# PP_3179 Transcriptional regulator, LysR family in Pseudomonas putida

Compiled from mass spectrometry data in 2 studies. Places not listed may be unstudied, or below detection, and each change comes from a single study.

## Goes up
• genome-reduced Pseudomonas putida KT2440 SEM1.4 cells grown on acetate minimal medium | acetate-evolved clone vs parental strain, both grown in 100 mM acetate | 20x (n=4)
• genome-reduced Pseudomonas putida KT2440 SEM1.4 cells grown on acetate minimal medium | gacA E197K and fabB L77P double mutant vs parental strain, both grown in 100 mM acetate | 27x (n=4)

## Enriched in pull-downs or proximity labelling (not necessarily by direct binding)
• Pseudomonas putida KT2440 cells labeled in situ and enriched on streptavidin | PQQ2 probe vs native PQQ | quantified only in PQQ2 probe (n=4)
• Pseudomonas putida KT2440 cells labeled in situ and enriched on streptavidin | PQQ4 probe vs native PQQ | quantified only in PQQ4 probe (n=4)